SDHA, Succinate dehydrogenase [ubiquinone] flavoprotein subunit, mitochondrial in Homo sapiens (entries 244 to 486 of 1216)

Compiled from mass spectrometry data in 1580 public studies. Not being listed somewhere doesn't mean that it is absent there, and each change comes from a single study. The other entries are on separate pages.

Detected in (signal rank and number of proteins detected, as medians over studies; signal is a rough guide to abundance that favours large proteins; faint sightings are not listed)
  liver metastasis [no. 550 of 7000 (1 study)]
  cultured cancer cells [no. 600 of 8300 (1 study)]
  HepG2 cells [no. 500 of 5800 (21 studies, middle half 370 to 700)]
  placental villi (Homo sapiens with Zika virus) [no. 370 of 3200 (1 study)]
  PLB-985 cells [no. 510 of 5900 (1 study)]
  melanoma [no. 570 of 7300 (3 studies, 470 to 3200)]
  HEK293 Flp-In cells [no. 610 of 8400 (1 study)]
  mobilized peripheral blood CD34+ cells [no. 610 of 8300 (1 study)]
  SK-MEL-28 cells [no. 560 of 7000 (2 studies, 390 to 720)]
  placenta barrier model [no. 560 of 7000 (1 study)]
  OVCAR-8 cells [no. 520 of 6000 (3 studies, 500 to 850)]
  QBI-293 cells [no. 560 of 7000 (1 study)]
  A431/CCKBR cells [no. 400 of 3500 (1 study)]
  ascending colon [no. 320 of 2300 (1 study)]
  TT cells [no. 610 of 8100 (1 study)]
  Hep3B2.1-7 cells [no. 550 of 6600 (1 study)]
  ovarian tumor [no. 580 of 7300 (3 studies, 440 to 600)]
  SK-N-BE(2) cells (Homo sapiens with Human alphaherpesvirus 3) [no. 510 of 5600 (1 study)]
  meningioma [no. 220 of 1100 (3 studies, 220 to 500)]
  keratinocytes [no. 430 of 4100 (6 studies, 170 to 1300)]
  AMO-1 cells [no. 430 of 3900 (2 studies, 370 to 490)]
  adrenal medulla [no. 340 of 2400 (1 study)]
  PC-3 cells [no. 520 of 5800 (10 studies, middle half 360 to 570)]
  visceral adipose tissue [no. 320 of 2300 (3 studies, 270 to 410)]
  ovarian clear cell carcinoma cells [no. 540 of 6100 (1 study)]
  HEK293A cells [no. 450 of 4400 (1 study)]
  HEK293 cells [no. 510 of 5500 (52 studies, middle half 400 to 740)]
  testis [no. 430 of 3900 (2 studies, 250 to 610)]
  internal thoracic artery endothelial cells [no. 380 of 3000 (1 study)]
  honeycomb cyst airway [no. 410 of 3500 (1 study)]
  Huh7 cells [no. 580 of 7000 (12 studies, middle half 420 to 880)]
  CuFi-5 cells [no. 420 of 3700 (1 study)]
  B-ALL cells [no. 300 of 1800 (1 study)]
  bronchoalveolar lavage fluid [no. 470 of 4600 (1 study)]
  SK-N-SH cells (Homo sapiens with Japanese encephalitis virus) [no. 400 of 3200 (1 study)]
  K562 cells [no. 540 of 5900 (24 studies, middle half 440 to 680)]
  A549-hACE2 cells [no. 570 of 6700 (1 study)]
  pericytes [no. 560 of 6500 (1 study)]
  RS4;11 cells [no. 540 of 5800 (1 study)]
  urinary bladder [no. 390 of 3100 (2 studies, 360 to 420)]
  Ewing sarcoma xenograft tumors (Homo sapiens with Mus musculus) [no. 530 of 5600 (1 study)]
  temporal lobe [no. 440 of 3800 (1 study)]
  B cells [no. 380 of 2900 (3 studies, 250 to 390)]
  pancreatic duct-like organoids [no. 510 of 5200 (2 studies, 460 to 560)]
  UM-UC-3 cells [no. 460 of 4100 (2 studies, 440 to 470)]
  1411H cells [no. 320 of 2100 (1 study)]
  OE33 cells [no. 480 of 4600 (2 studies, 340 to 620)]
  bronchial epithelial cells (Homo sapiens with Severe acute respiratory syndrome coronavirus 2) [no. 520 of 5400 (1 study)]
  H4 cells [no. 510 of 5100 (1 study)]
  Calu-3 cells [no. 620 of 7400 (2 studies, 220 to 1000)]
  LS1034 cells [no. 640 of 7900 (1 study)]
  AML blasts [no. 550 of 5800 (2 studies, 320 to 770)]
  SK-N-SH cells (Homo sapiens with West Nile virus) [no. 410 of 3200 (1 study)]
  low-grade serous ovarian cancer cells [no. 420 of 3400 (1 study)]
  activated CD4+ T cells [no. 420 of 3400 (1 study)]
  pancreatic ductal adenocarcinoma xenograft (Homo sapiens with Mus musculus) [no. 380 of 2800 (1 study)]
  A549-hACE2 cells (Homo sapiens with Severe acute respiratory syndrome coronavirus 2) [no. 600 of 6700 (1 study)]
  RT-112 cells [no. 370 of 2600 (1 study)]
  Purkinje cells [no. 430 of 3400 (1 study)]
  tumor pericytes [no. 550 of 5600 (1 study)]
  chronic lymphocytic leukemia cells [no. 450 of 3800 (3 studies, 320 to 540)]
  colon [no. 480 of 4300 (8 studies, middle half 320 to 580)]
  iPSC-derived cardiomyocytes [no. 500 of 4600 (8 studies, middle half 440 to 710)]
  LNCaP AI cells [no. 610 of 6700 (1 study)]
  HEL92.1.7 cells [no. 570 of 5800 (1 study)]
  pancreatic tumor [no. 530 of 5100 (4 studies, 470 to 790)]
  breast cell lines [no. 360 of 2300 (1 study)]
  mature monocyte-derived dendritic cells (Homo sapiens with human herpesvirus 1) [no. 460 of 3800 (1 study)]
  patient-derived glioblastoma cells [no. 480 of 4100 (1 study)]
  colorectal cancer organoids [no. 510 of 4600 (4 studies, 220 to 780)]
  placental villi [no. 430 of 3200 (1 study)]
  regulatory T cells [no. 420 of 3100 (1 study)]
  NB4 cells [no. 530 of 4900 (2 studies, 370 to 690)]
  thymus [no. 420 of 3100 (1 study)]
  SW480 cells [no. 610 of 6500 (9 studies, middle half 490 to 770)]
  leukemic stem/progenitor cells [no. 670 of 7800 (1 study)]
  OVCAR-3 cells [no. 650 of 7300 (3 studies, 600 to 1100)]
  differentiated neural progenitor cells [no. 580 of 5900 (1 study)]
  MIA PaCa-2 cells [no. 540 of 5100 (13 studies, middle half 460 to 580)]
  HT-29 cells [no. 640 of 7100 (6 studies, 430 to 880)]
  HCC827 cells [no. 510 of 4500 (2 studies, 450 to 580)]
  choroid plexus organoids [no. 600 of 6300 (1 study)]
  iPSC-derived astrocytes (Homo sapiens with JC polyomavirus) [no. 660 of 7600 (1 study)]
  MCF10A cells [no. 510 of 4500 (10 studies, middle half 490 to 680)]
  pancreatic neuroendocrine neoplasm [no. 640 of 7000 (1 study)]
  1321N1 cells [no. 800 of 11000 (1 study)]
  pancreatic tumor epithelium [no. 430 of 3200 (1 study)]
  A549 cells (Homo sapiens with Simian adenovirus Y25 with Severe acute respiratory syndrome coronavirus 2) [no. 620 of 6400 (1 study)]
  tumor [no. 610 of 6200 (1 study)]
  Flp-In T-REx 293 cells [no. 700 of 8300 (1 study)]
  conventional CD4+ T cells [no. 420 of 3000 (1 study)]
  frontal cortex [no. 460 of 3500 (6 studies, 250 to 750)]
  PC-3 and PC-3M cells [no. 400 of 2600 (1 study)]
  ileal surface epithelium [no. 250 of 1100 (1 study)]
  GSC456 glioblastoma stem cells [no. 650 of 7000 (1 study)]
  liver sinusoidal endothelial cells [no. 640 of 6800 (1 study)]
  GP2d cells [no. 620 of 6200 (1 study)]
  HFF-1 cells (Homo sapiens with Human betaherpesvirus 5) [no. 560 of 5100 (1 study)]
  SCC-25 cells [no. 450 of 3300 (1 study)]
  parietal cortex [no. 480 of 3700 (1 study)]
  lung airway cells [no. 300 of 1500 (1 study)]
  AML cells [no. 600 of 5800 (4 studies, 280 to 860)]
  MEL202 R625G-DEG cells [no. 710 of 7900 (1 study)]
  T-REx-293 cells [no. 670 of 7100 (2 studies)]
  SW1990 cells [no. 670 of 7000 (1 study)]
  renal proximal tubular epithelial cells [no. 690 of 7500 (1 study)]
  epithelial cells [no. 430 of 2900 (1 study)]
  oocytes [no. 350 of 1900 (1 study)]
  BT-549 cells [no. 610 of 5900 (4 studies, 430 to 1200)]
  143B cells [no. 540 of 4500 (1 study)]
  A549 cells (Homo sapiens with Influenza A virus) [no. 680 of 7100 (4 studies, 420 to 1800)]
  colon submucosa/wall [no. 440 of 3000 (1 study)]
  C3A cells [no. 480 of 3400 (1 study)]
  HAP1 cells [no. 680 of 7000 (12 studies, middle half 590 to 980)]
  451Lu cells [no. 510 of 4000 (1 study)]
  colorectal adenoma [no. 590 of 5200 (2 studies, 540 to 640)]
  Huh7 cells (Homo sapiens with Severe acute respiratory syndrome coronavirus 2) [no. 630 of 5900 (2 studies, 270 to 980)]
  iPSC-derived neural cells [no. 740 of 8300 (1 study)]
  KARPAS-45 cells [no. 480 of 3400 (1 study)]
  RC-K8 cells [no. 730 of 7800 (1 study)]
  temporal cortex [no. 570 of 4800 (2 studies, 540 to 600)]
  renal proximal tubular epithelial cells (Homo sapiens with BK polyomavirus) [no. 710 of 7500 (1 study)]
  ALL-SIL cells [no. 470 of 3300 (1 study)]
  epidermis [no. 380 of 2100 (4 studies, 290 to 1000)]
  A549 cells (Homo sapiens with Influenza B virus) [no. 600 of 5300 (1 study)]
  HBEC3-KT cells [no. 560 of 4600 (1 study)]
  GAMG cells [no. 690 of 7000 (2 studies, 640 to 740)]
  SiHa cells (Homo sapiens with Human papillomavirus type 16) [no. 520 of 3900 (1 study)]
  KM12SM cells [no. 680 of 6700 (1 study)]
  amniotic fluid cells [no. 430 of 2700 (1 study)]
  bronchial epithelial cells (Homo sapiens with Severe acute respiratory syndrome-related coronavirus) [no. 610 of 5400 (1 study)]
  T cells [no. 510 of 3700 (7 studies, 270 to 1000)]
  cancer cell lines [no. 700 of 6900 (2 studies, 600 to 790)]
  HPNE cells [no. 590 of 4900 (1 study)]
  JeKo-1 cells [no. 620 of 5500 (1 study)]
  A673 cells [no. 650 of 5900 (2 studies, 510 to 780)]
  colorectal tumor [no. 540 of 4000 (5 studies, 300 to 1500)]
  EGI-1 cells [no. 640 of 5800 (1 study)]
  WM239A cells [no. 720 of 7200 (1 study)]
  Huh-7 Lunet cells [no. 440 of 2700 (1 study)]
  NCI-H929 cells [no. 780 of 8500 (1 study)]
  LUHMES cells [no. 580 of 4700 (2 studies, 510 to 660)]
  SeAx cells [no. 500 of 3500 (1 study)]
  RD cells [no. 750 of 7700 (2 studies, 250 to 1200)]
  hippocampal graft (Homo sapiens with Mus musculus) [no. 750 of 7600 (1 study)]
  iPSC-derived macrophages [no. 570 of 4500 (4 studies, 490 to 1100)]
  proximal colon [no. 340 of 1600 (1 study)]
  monocyte-derived mature dendritic cells (Homo sapiens with Human alphaherpesvirus 2) [no. 540 of 3900 (1 study)]
  monocyte-derived mature dendritic cells (Homo sapiens with Human alphaherpesvirus 1) [no. 540 of 3900 (1 study)]
  breast [no. 560 of 4200 (4 studies, 230 to 760)]
  92-1 cells [no. 470 of 2900 (1 study)]
  U937 cells [no. 630 of 5400 (6 studies, 380 to 2500)]
  SD-1 cells [no. 660 of 5700 (1 study)]
  HFE145 cells [no. 420 of 2400 (1 study)]
  pluripotent stem cell-derived neurons [no. 550 of 4100 (1 study)]
  HCC1937 cells [no. 550 of 4100 (1 study)]
  SNU-423 cells [no. 710 of 6600 (1 study)]
  EOL-1 cells [no. 660 of 5900 (1 study)]
  SW1710 cells [no. 440 of 2500 (1 study)]
  Burkitt lymphoma tumor [no. 610 of 4900 (1 study)]
  HFFF-TERT fibroblasts (Homo sapiens with Human betaherpesvirus 5) [no. 730 of 7000 (2 studies, 670 to 800)]
  BLM cells [no. 770 of 7700 (1 study)]
  HT-1080 cells [no. 620 of 5000 (5 studies, 400 to 950)]
  H1299 cells [no. 750 of 7300 (3 studies, 490 to 1500)]
  microglia [no. 750 of 7200 (1 study)]
  HL-60 cells [no. 600 of 4600 (6 studies, 190 to 3700)]
  glioblastoma stem cells [no. 480 of 2900 (2 studies, 400 to 560)]
  pelvis [no. 650 of 5400 (1 study)]
  A549-ACE2 cells (Homo sapiens with Severe acute respiratory syndrome coronavirus 2) [no. 670 of 5700 (3 studies, 640 to 1500)]
  urothelial tumor cells [no. 540 of 3700 (1 study)]
  A549-ACE2 cells [no. 670 of 5700 (3 studies, 520 to 1700)]
  Expi293F cells [no. 520 of 3400 (1 study)]
  SW620 cells [no. 630 of 5000 (6 studies, 300 to 1500)]
  meibomian gland carcinoma cells [no. 550 of 3800 (1 study)]
  hepatic stellate cells [no. 720 of 6400 (1 study)]
  pericytes (Homo sapiens with Human immunodeficiency virus 1 with Severe acute respiratory syndrome coronavirus 2) [no. 730 of 6500 (1 study)]
  SKM-1 cells [no. 700 of 6000 (1 study)]
  mature monocyte-derived dendritic cells (Homo sapiens with human herpesvirus 2) [no. 560 of 3800 (1 study)]
  SUM159PT cells [no. 680 of 5600 (6 studies, 330 to 2000)]
  CD8+ CAR-T cells [no. 720 of 6400 (1 study)]
  Caki-1 cells [no. 430 of 2200 (3 studies, 420 to 740)]
  bone marrow mesenchymal stem cells [no. 570 of 4000 (3 studies, 470 to 880)]
  low-grade serous ovarian carcinoma cell lines [no. 670 of 5500 (1 study)]
  PEER cells [no. 530 of 3400 (1 study)]
  HFFF2 cells (Homo sapiens with Human betaherpesvirus 5) [no. 750 of 6800 (1 study)]
  THP-1 cells [no. 610 of 4400 (19 studies, middle half 410 to 820)]
  H441 cells [no. 790 of 7600 (3 studies, 490 to 1300)]
  A549 cells [no. 720 of 6200 (30 studies, middle half 610 to 880)]
  OCI-Ly1 cells [no. 810 of 7900 (1 study)]
  medulloblastoma [no. 800 of 7700 (2 studies, 450 to 1200)]
  HPDE cells [no. 460 of 2500 (1 study)]
  MEG-01 cells [no. 780 of 7300 (2 studies, 430 to 1100)]
  HEK293T cells [no. 670 of 5300 (46 studies, middle half 470 to 830)]
  giant cell tumor of bone cells [no. 770 of 7000 (1 study)]
  bone marrow [no. 570 of 3800 (2 studies, 330 to 820)]
  SW480 and SW620 cells [no. 560 of 3700 (1 study)]
  granulosa cells [no. 590 of 4000 (4 studies, 340 to 930)]
  motor cortex [no. 510 of 3000 (1 study)]
  A431 cells [no. 730 of 6200 (4 studies, 570 to 1200)]
  MDA-MB-435 cells [no. 420 of 2000 (1 study)]
  peripheral blood leukocytes [no. 600 of 4100 (1 study)]
  distal colon [no. 370 of 1600 (1 study)]
  HLE-B3 cells [no. 640 of 4600 (1 study)]
  limbal epithelial stem cells [no. 600 of 4100 (1 study)]
  Flp-In 293 cells [no. 820 of 7700 (1 study)]
  lung adenocarcinoma cells [no. 700 of 5600 (3 studies, 690 to 3100)]
  NCI-H2030 cells [no. 760 of 6500 (2 studies, 600 to 920)]
  RMG-1 cells [no. 470 of 2500 (1 study)]
  HSB-2 cells [no. 540 of 3300 (1 study)]
  urothelial tumoroids [no. 580 of 3800 (1 study)]
  MDA-MB-231 cells [no. 610 of 4200 (39 studies, middle half 420 to 830)]
  gingival fibroblasts (Homo sapiens with Human alphaherpesvirus 1) [no. 680 of 5200 (1 study)]
  iPSC-derived microglia [no. 660 of 4800 (4 studies, 520 to 900)]
  U251 cells [no. 700 of 5400 (3 studies, 690 to 780)]
  Jurkat cells [no. 750 of 6200 (17 studies, middle half 640 to 860)]
  pelvis bone marrow [no. 710 of 5500 (1 study)]
  dentate gyrus [no. 670 of 4900 (1 study)]
  luminal progenitor cells [no. 730 of 5800 (1 study)]
  pancreatic ductal adenocarcinoma cells [no. 360 of 1400 (1 study)]
  head and neck squamous cell carcinoma tumor [no. 920 of 9200 (1 study)]
  MRC-5 cells (Homo sapiens with Simian adenovirus Y25 with Severe acute respiratory syndrome coronavirus 2) [no. 740 of 5900 (1 study)]
  ME-1 cells [no. 730 of 5800 (1 study)]
  SK-MEL-147 cells [no. 860 of 8000 (1 study)]
  HPAF-II cells [no. 500 of 2700 (3 studies, 490 to 640)]
  HEL cells [no. 710 of 5500 (1 study)]
  iPSC-derived endothelial cells [no. 790 of 6700 (1 study)]
  alveolar type 2 epithelial cells [no. 490 of 2600 (1 study)]
  nasal mucosa [no. 480 of 2400 (2 studies, 460 to 490)]
  P12-ICHIKAWA cells [no. 560 of 3300 (1 study)]
  synovial fibroblasts [no. 750 of 6000 (1 study)]
  Capan-2 cells [no. 480 of 2400 (3 studies, 480 to 590)]
  neuroblastoma cells [no. 510 of 2700 (2 studies, 300 to 710)]
  fibroblasts (Homo sapiens with Human betaherpesvirus 5) [no. 810 of 6900 (1 study)]
  HFFF2 cells [no. 800 of 6700 (1 study)]
  monocyte-derived mature dendritic cells [no. 610 of 3900 (1 study)]
  breast tumor [no. 600 of 3700 (8 studies, middle half 460 to 720)]
  lentoid bodies [no. 920 of 8700 (1 study)]
  bone marrow stromal stem cells [no. 600 of 3700 (1 study)]
  WPMY-1 cells [no. 550 of 3100 (1 study)]
  hematopoietic stem cells [no. 580 of 3500 (1 study)]
  HCT116 cells [no. 710 of 5100 (34 studies, middle half 580 to 870)]
  NUGC cells [no. 470 of 2200 (1 study)]
  pericytes (Homo sapiens with Severe acute respiratory syndrome coronavirus 2) [no. 800 of 6500 (1 study)]